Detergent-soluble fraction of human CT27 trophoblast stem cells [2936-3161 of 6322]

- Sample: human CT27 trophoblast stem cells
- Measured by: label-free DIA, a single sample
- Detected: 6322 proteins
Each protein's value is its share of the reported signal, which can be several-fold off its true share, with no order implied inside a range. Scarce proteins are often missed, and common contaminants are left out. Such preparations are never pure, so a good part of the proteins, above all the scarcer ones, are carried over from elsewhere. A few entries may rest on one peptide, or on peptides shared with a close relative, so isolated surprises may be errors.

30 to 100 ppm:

| gene name | protein id | name | annotated in |
| --- | --- | --- | --- |
| ABCB8 | Q9NUT2 | Mitochondrial potassium channel ATP-binding subunit | mitochondrion |
| ABCF2 | Q9UG63 | ATP-binding cassette sub-family F member 2 |  |
| ACACA | Q13085 | Acetyl-CoA carboxylase 1 | cytoplasm and cytosol |
| ACO1 | P21399 | Cytoplasmic aconitate hydratase | cytoplasm and cytosol |
| ACOT13 | Q9NPJ3 | Acyl-coenzyme A thioesterase 13 | cytoplasm and cytosol |
| ACP5 | P13686 | Tartrate-resistant acid phosphatase type 5 | lysosome |
| ACSF3 | Q4G176 | Malonate--CoA ligase ACSF3, mitochondrial | mitochondrion |
| ADAM19 | Q9H013 | Disintegrin and metalloproteinase domain-containing protein 19 | membrane |
| ADISSP | Q9GZN8 | Adipose-secreted signaling protein | secreted |
| ADNP | Q9H2P0 | Activity-dependent neuroprotector homeobox protein | nucleus and chromosome |
| AGL | P35573 | Glycogen debranching enzyme | cytoplasm |
| AHDC1 | Q5TGY3 | Transcription factor Gibbin | nucleus and chromosome |
| ALKBH7 | Q9BT30 | Alpha-ketoglutarate-dependent dioxygenase alkB homolog 7, mitochondrial | mitochondrion |
| ANK3 | Q12955 | Ankyrin-3 | cytoplasm and cytoskeleton |
| AP1G1 | O43747 | AP-1 complex subunit gamma-1 | Golgi and cytoplasmic vesicle |
| AP1S1 | P61966 | AP-1 complex subunit sigma-1A | Golgi and cytoplasmic vesicle membrane |
| APPL1 | Q9UKG1 | DCC-interacting protein 13-alpha | early endosome membrane and nucleus |
| ARHGAP17 | Q68EM7 | Rho GTPase-activating protein 17 | membrane and cytoplasm |
| ARSA | P15289 | Arylsulfatase A | endoplasmic reticulum and lysosome |
| ATXN2 | Q99700 | Ataxin-2 | cytoplasm |
| AURKAIP1 | Q9NWT8 | Small ribosomal subunit protein mS38 | mitochondrion and nucleus |
| AVEN | Q9NQS1 | Cell death regulator Aven | endomembrane system |
| B4GAT1 | O43505 | Beta-1,4-glucuronyltransferase 1 | Golgi |
| BCAP29 | Q9UHQ4 | B-cell receptor-associated protein 29 | endoplasmic reticulum |
| BCKDHA | P12694 | 2-oxoisovalerate dehydrogenase subunit alpha, mitochondrial | mitochondrion |
| BCKDK | O14874 | Branched-chain alpha-ketoacid dehydrogenase kinase | mitochondrion |
| BCL2L13 | Q9BXK5 | Bcl-2-like protein 13 | mitochondrion and nucleus |
| BET1 | O15155 | BET1 homolog | endoplasmic reticulum and Golgi |
| BRDT | Q58F21 | Bromodomain testis-specific protein | nucleus |
| C11orf54 | Q9H0W9 | Ester hydrolase C11orf54 | nucleus and cytoplasm |
| C1orf52 | Q8N6N3 | UPF0690 protein C1orf52 |  |
| CALCOCO2 | Q13137 | Calcium-binding and coiled-coil domain-containing protein 2 | cytoplasm and perinuclear region |
| CAMK2G | Q13555 | Calcium/calmodulin-dependent protein kinase type II subunit gamma | sarcoplasmic reticulum membrane |
| CAPN6 | Q9Y6Q1 | Calpain-6 | cytoplasm and perinuclear region |
| CAV1 | Q03135 | Caveolin-1 | Golgi and cell membrane |
| CC2D1A | Q6P1N0 | Coiled-coil and C2 domain-containing protein 1A | cytoplasm and nucleus |
| CDKN2AIP | Q9NXV6 | CDKN2A-interacting protein | nucleus and nucleoplasm |
| CERT1 | Q9Y5P4 | Ceramide transfer protein | cytoplasm and Golgi |
| CETN2 | P41208 | Centrin-2 | cytoplasm and cytoskeleton |
| CHPF | Q8IZ52 | Chondroitin sulfate synthase 2 | Golgi and cytoplasm |
| COL12A1 | Q99715 | Collagen alpha-1(XII) chain | secreted and extracellular space |
| COL6A3 | P12111 | Collagen alpha-3(VI) chain | secreted and extracellular space |
| COMMD3 | Q9UBI1 | COMM domain-containing protein 3 | cytoplasm and nucleus |
| COMMD8 | Q9NX08 | COMM domain-containing protein 8 | cytoplasm and nucleus |
| COX19 | Q49B96 | Cytochrome c oxidase assembly protein COX19 | cytoplasm and cytosol |
| CPNE8 | Q86YQ8 | Copine-8 |  |
| CREB1 | P16220 | Cyclic AMP-responsive element-binding protein 1 | nucleus |
| CUL3 | Q13618 | Cullin-3 | nucleus and Golgi |
| CYTH2 | Q99418 | Cytohesin-2 | cell membrane and cytoplasm |
| DDX28 | Q9NUL7 | Probable ATP-dependent RNA helicase DDX28 | nucleus and mitochondrion |
| DHDDS | Q86SQ9 | Dehydrodolichyl diphosphate synthase complex subunit DHDDS | endoplasmic reticulum |
| DHTKD1 | Q96HY7 | 2-oxoadipate dehydrogenase complex component E1 | mitochondrion |
| DHX29 | Q7Z478 | ATP-dependent RNA helicase DHX29 | cytoplasm |
| DHX36 | Q9H2U1 | ATP-dependent DNA/RNA helicase DHX36 | nucleus and cytoplasm |
| DLG3 | Q92796 | Disks large homolog 3 |  |
| DMD | P11532 | Dystrophin | cell membrane and sarcolemma |
| DNAJC21 | Q5F1R6 | DnaJ homolog subfamily C member 21 | cytoplasm and nucleus |
| DOCK7 | Q96N67 | Dedicator of cytokinesis protein 7 | cell projection and axon |
| DYSF | O75923 | Dysferlin | cell membrane and sarcolemma |
| EARS2 | Q5JPH6 | Nondiscriminating glutamyl-tRNA synthetase EARS2, mitochondrial | mitochondrion |
| EBAG9 | O00559 | Receptor-binding cancer antigen expressed on SiSo cells | Golgi |
| EDC3 | Q96F86 | Enhancer of mRNA-decapping protein 3 | cytoplasm and p-body |
| EFCAB14 | O75071 | EF-hand calcium-binding domain-containing protein 14 |  |
| EFR3A | Q14156 | Protein EFR3 homolog A | cell membrane and cytoplasm |
| EHMT1 | Q9H9B1 | Histone-lysine N-methyltransferase EHMT1 | nucleus and chromosome |
| EPHB4 | P54760 | Ephrin type-B receptor 4 | cell membrane |
| ERBIN | Q96RT1 | Erbin | cell junction and hemidesmosome |
| ERG28 | Q9UKR5 | Ergosterol biosynthetic protein 28 homolog | endoplasmic reticulum |
| ERGIC3 | Q9Y282 | Endoplasmic reticulum-Golgi intermediate compartment protein 3 | endoplasmic reticulum and Golgi |
| EXOC4 | Q96A65 | Exocyst complex component 4 | midbody and midbody ring |
| EXOSC1 | Q9Y3B2 | Exosome complex component CSL4 | nucleus and nucleolus |
| FAF1 | Q9UNN5 | FAS-associated factor 1 | nucleus |
| FBXO2 | Q9UK22 | F-box only protein 2 | cytoplasm and microsome membrane |
| FNBP1L | Q5T0N5 | Formin-binding protein 1-like | cytoplasm and cytoskeleton |
| FNBP4 | Q8N3X1 | Formin-binding protein 4 |  |
| FUNDC2 | Q9BWH2 | FUN14 domain-containing protein 2 | mitochondrion and nucleus |
| FUT4 | P22083 | Alpha-(1,3)-fucosyltransferase 4 | Golgi |
| FUT8 | Q9BYC5 | Alpha-(1,6)-fucosyltransferase | Golgi |
| GAB1 | Q13480 | GRB2-associated-binding protein 1 |  |
| GAPVD1 | Q14C86 | GTPase-activating protein and VPS9 domain-containing protein 1 | membrane and endosome |
| GCFC2 | P16383 | Intron Large complex component GCFC2 | nucleus and nucleoplasm |
| GCLM | P48507 | Glutamate--cysteine ligase regulatory subunit |  |
| GID8 | Q9NWU2 | Glucose-induced degradation protein 8 homolog | cytoplasm and nucleus |
| GNE | Q9Y223 | Bifunctional UDP-N-acetylglucosamine 2-epimerase/N-acetylmannosamine kinase | cytoplasm and cytosol |
| GON7 | Q9BXV9 | EKC/KEOPS complex subunit GON7 | nucleus |
| GPR89A/GPR89B | B7ZAQ6 | Golgi pH regulator A | Golgi |
| GPRC5A | Q8NFJ5 | Retinoic acid-induced protein 3 | cell membrane and cytoplasmic vesicle membrane |
| GPRC5B | Q9NZH0 | G-protein coupled receptor family C group 5 member B | cell membrane and cytoplasmic vesicle membrane |
| GPX4 | P36969 | Phospholipid hydroperoxide glutathione peroxidase GPX4 | mitochondrion and cytoplasm |
| GRHL2 | Q6ISB3 | Grainyhead-like protein 2 homolog | nucleus and membrane |
| GSK3B | P49841 | Glycogen synthase kinase-3 beta | cytoplasm and nucleus |
| GSS | P48637 | Glutathione synthetase |  |
| GTF2F1 | P35269 | General transcription factor IIF subunit 1 | nucleus |
| GTF2H5 | Q6ZYL4 | General transcription factor IIH subunit 5 | nucleus and cytoplasm |
| GTF3C4 | Q9UKN8 | General transcription factor 3C polypeptide 4 | nucleus |
| HEATR3 | Q7Z4Q2 | HEAT repeat-containing protein 3 |  |
| HEXIM1 | O94992 | Protein HEXIM1 | nucleus and cytoplasm |
| HGH1 | Q9BTY7 | Protein HGH1 homolog |  |
| HVCN1 | Q96D96 | Voltage-gated hydrogen channel 1 | cell membrane and apical cell membrane |
| INCENP | Q9NQS7 | Inner centromere protein | nucleus and chromosome |
| INTS1 | Q8N201 | Integrator complex subunit 1 | nucleus |
| IRF2BP1 | Q8IU81 | Interferon regulatory factor 2-binding protein 1 | nucleus |
| ISYNA1 | Q9NPH2 | Inositol-3-phosphate synthase 1 | cytoplasm |
| JSRP1 | Q96MG2 | Junctional sarcoplasmic reticulum protein 1 | sarcoplasmic reticulum membrane and endoplasmic reticulum |
| JTB | O76095 | Protein JTB | membrane and mitochondrion |
| KDF1 | Q8NAX2 | Keratinocyte differentiation factor 1 | cytoplasm and cell junction |
| LAMB2 | P55268 | Laminin subunit beta-2 | secreted and extracellular space |
| LARP4B | Q92615 | La-related protein 4B | cytoplasm and cytosol |
| LARP7 | Q4G0J3 | La-related protein 7 | nucleus and nucleoplasm |
| LCLAT1 | Q6UWP7 | Lysocardiolipin acyltransferase 1 | endoplasmic reticulum |
| LPCAT2 | Q7L5N7 | Lysophosphatidylcholine acyltransferase 2 | endoplasmic reticulum and Golgi |
| LRWD1 | Q9UFC0 | Leucine-rich repeat and WD repeat-containing protein 1 | nucleus and chromosome |
| LSM6 | P62312 | U6 snRNA-associated Sm-like protein LSm6 | cytoplasm and nucleus |
| MAGED2 | Q9UNF1 | Melanoma-associated antigen D2 |  |
| MAN2B1 | O00754 | Lysosomal alpha-mannosidase | lysosome |
| MAP1S | Q66K74 | Microtubule-associated protein 1S | nucleus and cytoplasm |
| MAP2K1 | Q02750 | Dual specificity mitogen-activated protein kinase kinase 1 | cytoplasm and cytoskeleton |
| MCMBP | Q9BTE3 | Mini-chromosome maintenance complex-binding protein | nucleus |
| MECP2 | P51608 | Methyl-CpG-binding protein 2 | nucleus |
| MED19 | A0JLT2 | Mediator of RNA polymerase II transcription subunit 19 | nucleus |
| MED22 | Q15528 | Mediator of RNA polymerase II transcription subunit 22 | nucleus |
| METTL15 | A6NJ78 | 12S rRNA N(4)-cytidine methyltransferase METTL15 | mitochondrion |
| MORF4L1 | Q9UBU8 | Mortality factor 4-like protein 1 | nucleus |
| MRFAP1 | Q9Y605 | MORF4 family-associated protein 1 | nucleus and cytoplasm |
| MRGBP | Q9NV56 | MRG/MORF4L-binding protein | nucleus |
| MRI1 | Q9BV20 | Methylthioribose-1-phosphate isomerase | nucleus and cytoplasm |
| MYADM | Q96S97 | Myeloid-associated differentiation marker | membrane |
| NDUFA12 | Q9UI09 | NADH dehydrogenase [ubiquinone] 1 alpha subcomplex subunit 12 | mitochondrion |
| NDUFS4 | O43181 | NADH dehydrogenase [ubiquinone] iron-sulfur protein 4, mitochondrial | mitochondrion |
| NGRN | Q9NPE2 | Neugrin | nucleus and secreted |
| NNT | Q13423 | NAD(P) transhydrogenase, mitochondrial | mitochondrion |
| NUBPL | Q8TB37 | Iron-sulfur cluster transfer protein NUBPL | mitochondrion |
| NUP210 | Q8TEM1 | Nuclear pore membrane glycoprotein 210 | nucleus and nuclear pore complex |
| NUSAP1 | Q9BXS6 | Nucleolar and spindle-associated protein 1 | cytoplasm and nucleus |
| NXF1 | Q9UBU9 | Nuclear RNA export factor 1 | nucleus and nucleoplasm |
| OXSR1 | O95747 | Serine/threonine-protein kinase OSR1 | cytoplasm |
| PAQR7 | Q86WK9 | Membrane progestin receptor alpha | cell membrane |
| PCID2 | Q5JVF3 | PCI domain-containing protein 2 | cytoplasm and nucleus |
| PDSS2 | Q86YH6 | All trans-polyprenyl-diphosphate synthase PDSS2 | mitochondrion |
| PEG3 | Q9GZU2 | Paternally-expressed gene 3 protein | nucleus and cytoplasm |
| PGM2 | Q96G03 | Phosphopentomutase | cytoplasm and cytosol |
| PHLDB2 | Q86SQ0 | Pleckstrin homology-like domain family B member 2 | cytoplasm and cell cortex |
| PIGS | Q96S52 | GPI-anchor transamidase component PIGS | endoplasmic reticulum |
| PIP4P2 | Q8N4L2 | Type 2 phosphatidylinositol 4,5-bisphosphate 4-phosphatase | late endosome membrane and lysosome |
| PLXNB2 | O15031 | Plexin-B2 | cell membrane |
| POLR1B | Q9H9Y6 | DNA-directed RNA polymerase I subunit RPA2 | nucleus and nucleolus |
| POLR1F | Q3B726 | DNA-directed RNA polymerase I subunit RPA43 | nucleus and nucleolus |
| POLRMT | O00411 | DNA-directed RNA polymerase, mitochondrial | mitochondrion |
| POM121 | Q96HA1 | Nuclear envelope pore membrane protein POM 121 | nucleus and nuclear pore complex |
| POMK | Q9H5K3 | Protein O-mannose kinase | endoplasmic reticulum |
| PPP1R13L | Q8WUF5 | RelA-associated inhibitor | cytoplasm and nucleus |
| PPP1R21 | Q6ZMI0 | Protein phosphatase 1 regulatory subunit 21 | early endosome |
| PPP2R5D | Q14738 | Serine/threonine-protein phosphatase 2A 56 kDa regulatory subunit delta isoform | cytoplasm and nucleus |
| PPP3CA | Q08209 | Protein phosphatase 3 catalytic subunit alpha | cytoplasm and cell membrane |
| PREP | P48147 | Prolyl endopeptidase | cytoplasm |
| PRKCI | P41743 | Protein kinase C iota type | cytoplasm and membrane |
| PRRC2A | P48634 | Protein PRRC2A | cytoplasm and nucleus |
| PSMF1 | Q92530 | Proteasome inhibitor PI31 subunit | cytoplasm and endoplasmic reticulum |
| PTK2 | Q05397 | Focal adhesion kinase 1 | cell junction and focal adhesion |
| PTPN14 | Q15678 | Tyrosine-protein phosphatase non-receptor type 14 | cytoplasm and cytoskeleton |
| PUM2 | Q8TB72 | Pumilio homolog 2 | cytoplasm and cytoplasmic granule |
| PYM1 | Q9BRP8 | Partner of Y14 and mago | cytoplasm and nucleus |
| QPCTL | Q9NXS2 | Glutaminyl-peptide cyclotransferase-like protein | Golgi |
| QTRT1 | Q9BXR0 | Queuine tRNA-ribosyltransferase catalytic subunit 1 | cytoplasm and mitochondrion |
| RAB4A | P20338 | Ras-related protein Rab-4A | membrane and cytoplasm |
| RACGAP1 | Q9H0H5 | Rac GTPase-activating protein 1 | nucleus and cytoplasm |
| RAD23A | P54725 | UV excision repair protein RAD23 homolog A | nucleus |
| RAI14 | Q9P0K7 | Ankycorbin | cytoplasm and cytoskeleton |
| RBM15 | Q96T37 | RNA-binding protein 15 | nucleus and nucleoplasm |
| RBM26 | Q5T8P6 | RNA-binding protein 26 |  |
| RBM5 | P52756 | RNA-binding protein 5 | nucleus |
| RBM6 | P78332 | RNA-binding protein 6 | nucleus |
| REEP4 | Q9H6H4 | Receptor expression-enhancing protein 4 | endoplasmic reticulum |
| REPS1 | Q96D71 | RalBP1-associated Eps domain-containing protein 1 | membrane and clathrin-coated pit |
| RHEB | Q15382 | GTP-binding protein Rheb | endomembrane system and lysosome |
| RIC8A | Q9NPQ8 | Chaperone Ric-8A | cytoplasm and cell cortex |
| RNMT | O43148 | mRNA cap guanine-N(7) methyltransferase | nucleus |
| RPA2 | P15927 | Replication protein A 32 kDa subunit | nucleus and pml body |
| SBDS | Q9Y3A5 | Ribosome maturation protein SBDS | cytoplasm and nucleus |
| SDAD1 | Q9NVU7 | Protein SDA1 homolog | nucleus and nucleolus |
| SEC23IP | Q9Y6Y8 | SEC23-interacting protein | cytoplasmic vesicle and copii-coated vesicle membrane |
| SEC24A | O95486 | Protein transport protein Sec24A | cytoplasmic vesicle and copii-coated vesicle membrane |
| SEC24D | O94855 | Protein transport protein Sec24D | cytoplasmic vesicle and copii-coated vesicle membrane |
| SERPINB9 | P50453 | Serpin B9 | cytoplasm |
| SH3BGRL2 | Q9UJC5 | SH3 domain-binding glutamic acid-rich-like protein 2 | nucleus |
| SH3BP1 | Q9Y3L3 | SH3 domain-binding protein 1 | cell projection and cell junction |
| SH3GLB1 | Q9Y371 | Endophilin-B1 | cytoplasm and Golgi |
| SH3GLB2 | Q9NR46 | Endophilin-B2 | cytoplasm |
| SLC12A3 | P55017 | Solute carrier family 12 member 3 | cell membrane and apical cell membrane |
| SLC26A6 | Q9BXS9 | Solute carrier family 26 member 6 | cell membrane and apical cell membrane |
| SLC6A6 | P31641 | Sodium- and chloride-dependent taurine transporter | cell membrane |
| SLCO2A1 | Q92959 | Solute carrier organic anion transporter family member 2A1 | cell membrane and basal cell membrane |
| SMN1 | Q16637 | Survival motor neuron protein | nucleus and gem |
| SNX8 | Q9Y5X2 | Sorting nexin-8 | early endosome membrane |
| SPRY4 | Q9C004 | Protein sprouty homolog 4 | cytoplasm and cell projection |
| SSRP1 | Q08945 | FACT complex subunit SSRP1 | nucleus and nucleolus |
| SSU72 | Q9NP77 | RNA polymerase II subunit A C-terminal domain phosphatase SSU72 | nucleus and cytoplasm |
| ST3GAL1 | Q11201 | CMP-N-acetylneuraminate-beta-galactosamide-alpha-2,3-sialyltransferase 1 | Golgi and secreted |
| STRN4 | Q9NRL3 | Striatin-4 | cytoplasm |
| STXBP6 | Q8NFX7 | Syntaxin-binding protein 6 | cytoplasm and membrane |
| SUGP2 | Q8IX01 | SURP and G-patch domain-containing protein 2 | nucleus |
| TBC1D15 | Q8TC07 | TBC1 domain family member 15 | cytoplasm |
| TEX2 | Q8IWB9 | Testis-expressed protein 2 | endoplasmic reticulum and nucleus |
| TIMM17B | O60830 | Mitochondrial import inner membrane translocase subunit Tim17-B | mitochondrion |
| TLE3 | Q04726 | Transducin-like enhancer protein 3 | nucleus |
| TMED1 | Q13445 | Transmembrane emp24 domain-containing protein 1 | cell membrane and endoplasmic reticulum |
| TMPPE | Q6ZT21 | Transmembrane protein with metallophosphoesterase domain | membrane |
| TNFRSF10A | O00220 | Tumor necrosis factor receptor superfamily member 10A | cell membrane and membrane raft |
| TNFRSF21 | O75509 | Tumor necrosis factor receptor superfamily member 21 | cell membrane |
| TRAF2 | Q12933 | TNF receptor-associated factor 2 | cytoplasm |
| TRMT6 | Q9UJA5 | tRNA (adenine(58)-N(1))-methyltransferase non-catalytic subunit TRM6 | nucleus |
| TRMT61B | Q9BVS5 | tRNA (adenine(58)-N(1))-methyltransferase, mitochondrial | mitochondrion |
| TSPAN15 | O95858 | Tetraspanin-15 | cell membrane and late endosome membrane |
| UBE2O | Q9C0C9 | (E3-independent) E2 ubiquitin-conjugating enzyme | cytoplasm and nucleus |
| UBE2R2 | Q712K3 | Ubiquitin-conjugating enzyme E2 R2 |  |
| UBFD1 | O14562 | Ubiquitin domain-containing protein UBFD1 |  |
| UBL4A | P11441 | Ubiquitin-like protein 4A | cytoplasm and cytosol |
| UBTD2 | Q8WUN7 | Ubiquitin domain-containing protein 2 | cytoplasm |
| UBXN4 | Q92575 | UBX domain-containing protein 4 | endoplasmic reticulum and nucleus |
| VLDLR | P98155 | Very low-density lipoprotein receptor | cell membrane and membrane |
| WASHC2A | Q641Q2 | WASH complex subunit 2A | early endosome membrane and cell membrane |
| XPR1 | Q9UBH6 | Solute carrier family 53 member 1 | cell membrane |
| YTHDF3 | Q7Z739 | YTH domain-containing family protein 3 | cytoplasm and cytosol |
| ZNF281 | Q9Y2X9 | Zinc finger protein 281 | nucleus |
| ZNF593 | O00488 | Zinc finger protein 593 | nucleus and nucleolus |
| ZNF598 | Q86UK7 | E3 ubiquitin-protein ligase ZNF598 | cytoplasm and cytosol |